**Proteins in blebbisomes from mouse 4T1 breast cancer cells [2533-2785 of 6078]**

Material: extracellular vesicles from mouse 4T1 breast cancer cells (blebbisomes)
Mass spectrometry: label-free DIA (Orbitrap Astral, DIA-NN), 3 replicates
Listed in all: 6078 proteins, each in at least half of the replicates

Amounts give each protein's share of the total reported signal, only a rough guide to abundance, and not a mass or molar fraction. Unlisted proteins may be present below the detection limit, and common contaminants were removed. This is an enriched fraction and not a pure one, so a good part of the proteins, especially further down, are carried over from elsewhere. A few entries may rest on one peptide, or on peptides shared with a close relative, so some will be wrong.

| rank | symbol | protein name | amount (ppm) |
| --- | --- | --- | --- |
| 2533 | Mroh1 | Maestro heat-like repeat-containing protein family member 1 | 37 |
| 2534 | Cnot9 | CCR4-NOT transcription complex subunit 9 | 37 |
| 2535 | Bysl | Bystin | 37 |
| 2536 | Cwh43 | PGAP2-interacting protein | 37 |
| 2537 | Nars2 | Asparaginyl-tRNA synthetase | 37 |
| 2538 | Fzd6 | Frizzled-6 | 37 |
| 2539 | Fuca2 | Plasma alpha-L-fucosidase | 37 |
| 2540 | Golm2 | Protein GOLM2 | 37 |
| 2541 | Slc25a36 | Solute carrier family 25 member 36 | 37 |
| 2542 | Bles03 | UPF0696 protein C11orf68 homolog | 37 |
| 2543 | Mcm4 | DNA replication licensing factor MCM4 | 37 |
| 2544 | Rrbp1 | Ribosome-binding protein 1 | 37 |
| 2545 | Tmem177 | Transmembrane protein 177 | 37 |
| 2546 | Rab9a | Ras-related protein Rab-9A | 37 |
| 2547 | Spag9 | C-Jun-amino-terminal kinase-interacting protein 4 | 37 |
| 2548 | Tax1bp1 | Tax1-binding protein 1 homolog | 37 |
| 2549 | Aga | N(4)-(beta-N-acetylglucosaminyl)-L-asparaginase | 37 |
| 2550 | C1galt1 | Glycoprotein-N-acetylgalactosamine 3-beta-galactosyltransferase 1 | 37 |
| 2551 | Rabif | Guanine nucleotide exchange factor MSS4 | 36 |
| 2552 | Txlna | Alpha-taxilin | 36 |
| 2553 | Tmem79 | Transmembrane protein 79 | 36 |
| 2554 | Stub1 | E3 ubiquitin-protein ligase CHIP | 36 |
| 2555 | Mycbp2 | E3 ubiquitin-protein ligase MYCBP2 | 36 |
| 2556 | Tmem138 | Transmembrane protein 138 | 36 |
| 2557 | Slc25a44 | Solute carrier family 25 member 44 | 36 |
| 2558 | Tmem97 | Sigma intracellular receptor 2 | 36 |
| 2559 | Hsdl2 | Hydroxysteroid dehydrogenase-like protein 2 | 36 |
| 2560 | Carnmt1 | Carnosine N-methyltransferase | 36 |
| 2561 | Marchf5 | E3 ubiquitin-protein ligase MARCHF5 | 36 |
| 2562 | Slc30a7 | Zinc transporter 7 | 36 |
| 2563 | Card19 | Caspase recruitment domain-containing protein 19 | 36 |
| 2564 | Lrch4 | Leucine-rich repeat and calponin homology domain-containing protein 4 | 36 |
| 2565 | Has2 | Hyaluronan synthase 2 | 36 |
| 2566 | Clint1 | Clathrin interactor 1 | 36 |
| 2567 | Wipi2 | WD repeat domain phosphoinositide-interacting protein 2 | 36 |
| 2568 | Rab5b | Ras-related protein Rab-5B | 36 |
| 2569 | Klc1 | Kinesin light chain 1 | 36 |
| 2570 | Fam234a | Protein FAM234A | 36 |
| 2571 | Cxcl5 | C-X-C motif chemokine 5 | 36 |
| 2572 | Coq8b | Atypical kinase COQ8B, mitochondrial | 36 |
| 2573 | Dnajc2 | DnaJ homolog subfamily C member 2 | 36 |
| 2574 | Igsf3 | Immunoglobulin superfamily member 3 | 36 |
| 2575 | Ppp3cb | Serine/threonine-protein phosphatase 2B catalytic subunit beta isoform | 36 |
| 2576 | Gramd4 | GRAM domain-containing protein 4 | 36 |
| 2577 | Ppp1r12b | Protein phosphatase 1 regulatory subunit 12B | 36 |
| 2578 | H1-3 | Histone H1.3 | 36 |
| 2579 | Mia3 | Transport and Golgi organization protein 1 homolog | 36 |
| 2580 | Vps26b | Vacuolar protein sorting-associated protein 26B | 36 |
| 2581 | Man1b1 | Endoplasmic reticulum mannosyl-oligosaccharide 1,2-alpha-mannosidase | 36 |
| 2582 | Col7a1 | Collagen alpha-1(VII) chain | 36 |
| 2583 | Plscr2 | Phospholipid scramblase 2 | 36 |
| 2584 | Ppp4c | Serine/threonine-protein phosphatase 4 catalytic subunit | 36 |
| 2585 | Pip4k2b | Phosphatidylinositol 5-phosphate 4-kinase type-2 beta | 35 |
| 2586 | Tk2 | Thymidine kinase 2, mitochondrial | 35 |
| 2587 | Rictor | Rapamycin-insensitive companion of mTOR | 35 |
| 2588 | Sgms2 | Phosphatidylcholine:ceramide cholinephosphotransferase 2 | 35 |
| 2589 | Dctd | Deoxycytidylate deaminase | 35 |
| 2590 | Cbr1 | Carbonyl reductase [NADPH] 1 | 35 |
| 2591 | Arhgef5 | Rho guanine nucleotide exchange factor 5 | 35 |
| 2592 | Araf | Serine/threonine-protein kinase A-Raf | 35 |
| 2593 | Cdc16 | Cell division cycle protein 16 homolog | 35 |
| 2594 | Lrrc57 | Leucine-rich repeat-containing protein 57 | 35 |
| 2595 | Trpm7 | Transient receptor potential cation channel subfamily M member 7 | 35 |
| 2596 | Golga5 | Golgin subfamily A member 5 | 35 |
| 2597 | Rbm39 | RNA-binding protein 39 | 35 |
| 2598 | Hnrnpdl | Heterogeneous nuclear ribonucleoprotein D-like | 35 |
| 2599 | Tiprl | TIP41-like protein | 35 |
| 2600 | mt-Co3 | Cytochrome c oxidase subunit 3 | 35 |
| 2601 | Tns3 | Tensin-3 | 35 |
| 2602 | Edc4 | Enhancer of mRNA-decapping protein 4 | 35 |
| 2603 | B4galt5 | Beta-1,4-galactosyltransferase 5 | 35 |
| 2604 | Ilf3 | Interleukin enhancer-binding factor 3 | 35 |
| 2605 | Pacs1 | Phosphofurin acidic cluster sorting protein 1 | 35 |
| 2606 | Sumf2 | Inactive C-alpha-formylglycine-generating enzyme 2 | 35 |
| 2607 | M6pr | Cation-dependent mannose-6-phosphate receptor | 35 |
| 2608 | Ddx18 | ATP-dependent RNA helicase DDX18 | 35 |
| 2609 | Gys1 | Glycogen [starch] synthase, muscle | 35 |
| 2610 | Lonp2 | Lon protease homolog 2, peroxisomal | 35 |
| 2611 | Eppk1 | Epiplakin | 35 |
| 2612 | Stk39 | STE20/SPS1-related proline-alanine-rich protein kinase | 35 |
| 2613 | Slc15a4 | Solute carrier family 15 member 4 | 35 |
| 2614 | Pdp2 | [Pyruvate dehydrogenase [acetyl-transferring]]-phosphatase 2, mitochondrial | 35 |
| 2615 | Dnajb1 | DnaJ homolog subfamily B member 1 | 35 |
| 2616 | Prkcd | Protein kinase C delta type | 35 |
| 2617 | Samhd1 | Deoxynucleoside triphosphate triphosphohydrolase SAMHD1 | 35 |
| 2618 | Dtd1 | D-aminoacyl-tRNA deacylase 1 | 34 |
| 2619 | Tbca | Tubulin-specific chaperone A | 34 |
| 2620 | Arvcf | Splicing regulator ARVCF | 34 |
| 2621 | Brk1 | Protein BRICK1 | 34 |
| 2622 | Akr1c6 | Estradiol 17 beta-dehydrogenase 5 | 34 |
| 2623 | Dynlrb2 | Dynein light chain roadblock-type 2 | 34 |
| 2624 | Smc2 | Structural maintenance of chromosomes protein 2 | 34 |
| 2625 | Cdc5l | Cell division cycle 5-like protein | 34 |
| 2626 | Ccn1 | CCN family member 1 | 34 |
| 2627 | Ptcd1 | Pentatricopeptide repeat-containing protein 1, mitochondrial | 34 |
| 2628 | Rell1 | RELT-like protein 1 | 34 |
| 2629 | Nbea | Neurobeachin | 34 |
| 2630 | Slc25a23 | Mitochondrial adenyl nucleotide antiporter SLC25A23 | 34 |
| 2631 | Pgm2 | Phosphopentomutase | 34 |
| 2632 | Actrt2 | Actin-related protein T2 | 34 |
| 2633 | Arf2 | ADP-ribosylation factor 2 | 34 |
| 2634 | Them6 | Protein THEM6 | 34 |
| 2635 | Lpcat4 | Lysophospholipid acyltransferase LPCAT4 | 34 |
| 2636 | Ogt | UDP-N-acetylglucosamine--peptide N-acetylglucosaminyltransferase 110 kDa subunit | 34 |
| 2637 | Prpsap2 | Phosphoribosyl pyrophosphate synthase-associated protein 2 | 34 |
| 2638 | Dip2b | Disco-interacting protein 2 homolog B | 34 |
| 2639 | Stxbp3 | Syntaxin-binding protein 3 | 34 |
| 2640 | Slc25a32 | Solute carrier family 25 member 32 | 34 |
| 2641 | Farp2 | FERM, ARHGEF and pleckstrin domain-containing protein 2 | 34 |
| 2642 | Cox6b2 | Cytochrome c oxidase subunit 6B2 | 34 |
| 2643 | Get4 | Golgi to ER traffic protein 4 homolog | 34 |
| 2644 | Nploc4 | Nuclear protein localization protein 4 homolog | 34 |
| 2645 | Mul1 | Mitochondrial ubiquitin ligase activator of NFKB 1 | 34 |
| 2646 | Tmem147 | BOS complex subunit TMEM147 | 34 |
| 2647 | Apobr | Apolipoprotein B receptor | 34 |
| 2648 | Tmx2 | Thioredoxin-related transmembrane protein 2 | 34 |
| 2649 | Txndc15 | Thioredoxin domain-containing protein 15 | 34 |
| 2650 | Gsk3b | Glycogen synthase kinase-3 beta | 34 |
| 2651 | Cdc23 | Cell division cycle protein 23 homolog | 34 |
| 2652 | Lrch3 | DISP complex protein LRCH3 | 34 |
| 2653 | Plpp1 | Phospholipid phosphatase 1 | 34 |
| 2654 | Map3k20 | Mitogen-activated protein kinase kinase kinase 20 | 34 |
| 2655 | Vamp8 | Vesicle-associated membrane protein 8 | 34 |
| 2656 | Man2b2 | Epididymis-specific alpha-mannosidase | 34 |
| 2657 | Llgl1 | Lethal(2) giant larvae protein homolog 1 | 33 |
| 2658 | Tmem131 | Transmembrane protein 131 | 33 |
| 2659 | Polr2b | DNA-directed RNA polymerase II subunit RPB2 | 33 |
| 2660 | Htatip2 | Protein HTATIP2 | 33 |
| 2661 | Pak1 | Serine/threonine-protein kinase PAK 1 | 33 |
| 2662 | Ghr | Growth hormone receptor | 33 |
| 2663 | Cul1 | Cullin-1 | 33 |
| 2664 | Fhl3 | Four and a half LIM domains protein 3 | 33 |
| 2665 | Picalm | Phosphatidylinositol-binding clathrin assembly protein | 33 |
| 2666 | Psmb4 | Proteasome subunit beta type-4 | 33 |
| 2667 | Ufd1 | Ubiquitin recognition factor in ER-associated degradation protein 1 | 33 |
| 2668 | Apaf1 | Apoptotic protease-activating factor 1 | 33 |
| 2669 | Mrpl9 | Large ribosomal subunit protein bL9m | 33 |
| 2670 | Ufsp2 | Ufm1-specific protease 2 | 33 |
| 2671 | Tomm40l | Mitochondrial import receptor subunit TOM40B | 33 |
| 2672 | Tmem161a | Transmembrane protein 161A | 33 |
| 2673 | Arl4c | ADP-ribosylation factor-like protein 4C | 33 |
| 2674 | Twnk | Twinkle mtDNA helicase | 33 |
| 2675 | Elmod2 | ELMO domain-containing protein 2 | 33 |
| 2676 | Nup210 | Nuclear pore membrane glycoprotein 210 | 33 |
| 2677 | RTRAF | RNA transcription, translation and transport factor protein | 33 |
| 2678 | Pon3 | Serum paraoxonase/lactonase 3 | 33 |
| 2679 | Siae | Sialate O-acetylesterase | 33 |
| 2680 | Vac14 | Protein VAC14 homolog | 33 |
| 2681 | Alg2 | Alpha-1,3/1,6-mannosyltransferase ALG2 | 33 |
| 2682 | Pin1 | Peptidyl-prolyl cis-trans isomerase NIMA-interacting 1 | 33 |
| 2683 | Sar1a | Small COPII coat GTPase SAR1A | 33 |
| 2684 | Tlr4 | Toll-like receptor 4 | 33 |
| 2685 | Pet117 | Protein PET117 homolog, mitochondrial | 33 |
| 2686 | Pdxk | Pyridoxal kinase | 33 |
| 2687 | Il6st | Interleukin-6 receptor subunit beta | 33 |
| 2688 | Nadk | NAD kinase | 33 |
| 2689 | Gipc1 | PDZ domain-containing protein GIPC1 | 33 |
| 2690 | Osbpl8 | Oxysterol-binding protein-related protein 8 | 33 |
| 2691 | Nhlrc3 | NHL repeat-containing protein 3 | 33 |
| 2692 | Pus7 | Pseudouridylate synthase 7 homolog | 33 |
| 2693 | Grk2 | Beta-adrenergic receptor kinase 1 | 33 |
| 2694 | B4galnt1 | Beta-1,4 N-acetylgalactosaminyltransferase 1 | 33 |
| 2695 | Wdr26 | WD repeat-containing protein 26 | 33 |
| 2696 | Keap1 | Kelch-like ECH-associated protein 1 | 33 |
| 2697 | Eif4b | Eukaryotic translation initiation factor 4B | 33 |
| 2698 | Lsm6 | U6 snRNA-associated Sm-like protein LSm6 | 33 |
| 2699 | Marcks | Myristoylated alanine-rich C-kinase substrate | 33 |
| 2700 | Rhbdf2 | Inactive rhomboid protein 2 | 33 |
| 2701 | Aldh4a1 | Delta-1-pyrroline-5-carboxylate dehydrogenase, mitochondrial | 33 |
| 2702 | Usp46 | Ubiquitin carboxyl-terminal hydrolase 46 | 33 |
| 2703 | Gmfb | Glia maturation factor beta | 33 |
| 2704 | Reep3 | Receptor expression-enhancing protein 3 | 33 |
| 2705 | Cers2 | Ceramide synthase 2 | 33 |
| 2706 | Mtg1 | Mitochondrial ribosome-associated GTPase 1 | 32 |
| 2707 | Plaa | Phospholipase A-2-activating protein | 32 |
| 2708 | Scyl2 | SCY1-like protein 2 | 32 |
| 2709 | Lsm7 | U6 snRNA-associated Sm-like protein LSm7 | 32 |
| 2710 | Zc3hav1 | Zinc finger CCCH-type antiviral protein 1 | 32 |
| 2711 | Wdr48 | WD repeat-containing protein 48 | 32 |
| 2712 | Ltn1 | E3 ubiquitin-protein ligase listerin | 32 |
| 2713 | Larp4 | La-related protein 4 | 32 |
| 2714 | Clcn3 | H(+)/Cl(-) exchange transporter 3 | 32 |
| 2715 | Stard3 | StAR-related lipid transfer protein 3 | 32 |
| 2716 | Chuk | Inhibitor of nuclear factor kappa-B kinase subunit alpha | 32 |
| 2717 | Fhl2 | Four and a half LIM domains protein 2 | 32 |
| 2718 | Rpl32 | Large ribosomal subunit protein eL32 | 32 |
| 2719 | Scin | Scinderin | 32 |
| 2720 | Cryz | Quinone oxidoreductase | 32 |
| 2721 | Slc35a1 | CMP-sialic acid transporter | 32 |
| 2722 | Plekhn1 | Probable pleckstrin homology domain-containing family N member 1 | 32 |
| 2723 | Serbp1 | SERPINE1 mRNA-binding protein 1 | 32 |
| 2724 | Gosr1 | Golgi SNAP receptor complex member 1 | 32 |
| 2725 | Tom1l1 | TOM1-like protein 1 | 32 |
| 2726 | Gdi1 | Rab GDP dissociation inhibitor alpha | 32 |
| 2727 | Pdcl3 | Phosducin-like protein 3 | 32 |
| 2728 | Exoc2 | Exocyst complex component 2 | 32 |
| 2729 | Rdh14 | Retinol dehydrogenase 14 | 32 |
| 2730 | Cgnl1 | Cingulin-like protein 1 | 32 |
| 2731 | Tram2 | Translocating chain-associated membrane protein 2 | 32 |
| 2732 | Ktn1 | Kinectin | 32 |
| 2733 | Utp15 | U3 small nucleolar RNA-associated protein 15 homolog | 32 |
| 2734 | Yif1b | Protein YIF1B | 32 |
| 2735 | Gbp6 | Guanylate-binding protein 6 | 32 |
| 2736 | Dnajc15 | DnaJ homolog subfamily C member 15 | 32 |
| 2737 | Capn5 | Calpain-5 | 32 |
| 2738 | Commd10 | COMM domain-containing protein 10 | 32 |
| 2739 | Rpia | Ribose-5-phosphate isomerase | 32 |
| 2740 | Pkn1 | Serine/threonine-protein kinase N1 | 32 |
| 2741 | Brox | BRO1 domain-containing protein BROX | 32 |
| 2742 | Puf60 | Poly(U)-binding-splicing factor PUF60 | 32 |
| 2743 | Afap1 | Actin filament-associated protein 1 | 32 |
| 2744 | Cog8 | Conserved oligomeric Golgi complex subunit 8 | 32 |
| 2745 | Efl1 | Elongation factor-like GTPase 1 | 32 |
| 2746 | Nup188 | Nucleoporin NUP188 | 32 |
| 2747 | Cfap20 | Cilia- and flagella-associated protein 20 | 32 |
| 2748 | Adamts1 | A disintegrin and metalloproteinase with thrombospondin motifs 1 | 32 |
| 2749 | Ephb4 | Ephrin type-B receptor 4 | 32 |
| 2750 | Ext2 | Exostosin-2 | 32 |
| 2751 | Smarcc1 | SWI/SNF complex subunit SMARCC1 | 32 |
| 2752 | Setd3 | Actin-histidine N-methyltransferase | 32 |
| 2753 | Lsm12 | Protein LSM12 | 32 |
| 2754 | Gnpat | Dihydroxyacetone phosphate acyltransferase | 32 |
| 2755 | Ube3a | Ubiquitin-protein ligase E3A | 32 |
| 2756 | Nck2 | Cytoplasmic protein NCK2 | 32 |
| 2757 | Smc1a | Structural maintenance of chromosomes protein 1A | 32 |
| 2758 | Aldh1b1 | Aldehyde dehydrogenase X, mitochondrial | 32 |
| 2759 | Pdxp | Chronophin | 32 |
| 2760 | Alg11 | GDP-Man:Man(3)GlcNAc(2)-PP-Dol alpha-1,2-mannosyltransferase | 32 |
| 2761 | Hmg20a | High mobility group protein 20A | 32 |
| 2762 | Suco | SUN domain-containing ossification factor | 31 |
| 2763 | Patj | InaD-like protein | 31 |
| 2764 | Gne | Bifunctional UDP-N-acetylglucosamine 2-epimerase/N-acetylmannosamine kinase | 31 |
| 2765 | Acat2 | Acetyl-CoA acetyltransferase, cytosolic | 31 |
| 2766 | Tmed2 | Transmembrane emp24 domain-containing protein 2 | 31 |
| 2767 | Rnf128 | E3 ubiquitin-protein ligase RNF128 | 31 |
| 2768 | IntS13 | Integrator complex subunit 13 | 31 |
| 2769 | Ormdl1 | ORM1-like protein 1 | 31 |
| 2770 | Actr1b | Beta-centractin | 31 |
| 2771 | Arhgap5 | Rho GTPase-activating protein 5 | 31 |
| 2772 | Rap2a | Ras-related protein Rap-2a | 31 |
| 2773 | Ror1 | Inactive tyrosine-protein kinase transmembrane receptor ROR1 | 31 |
| 2774 | Prps2 | Ribose-phosphate pyrophosphokinase 2 | 31 |
| 2775 | Arfgef1 | Brefeldin A-inhibited guanine nucleotide-exchange protein 1 | 31 |
| 2776 | Birc6 | Dual E2 ubiquitin-conjugating enzyme/E3 ubiquitin-protein ligase BIRC6 | 31 |
| 2777 | Bcl10 | B-cell lymphoma/leukemia 10 | 31 |
| 2778 | Rfc5 | Replication factor C subunit 5 | 31 |
| 2779 | Lsm2 | U6 snRNA-associated Sm-like protein LSm2 | 31 |
| 2780 | Atp6ap2 | Renin receptor | 31 |
| 2781 | Eif2b5 | Translation initiation factor eIF2B subunit epsilon | 31 |
| 2782 | Herc4 | Probable E3 ubiquitin-protein ligase HERC4 | 31 |
| 2783 | Pusl1 | tRNA pseudouridine synthase-like 1 | 31 |
| 2784 | Sts | Steryl-sulfatase | 31 |
| 2785 | Dus2 | tRNA-dihydrouridine(20) synthase [NAD(P)+]-like | 31 |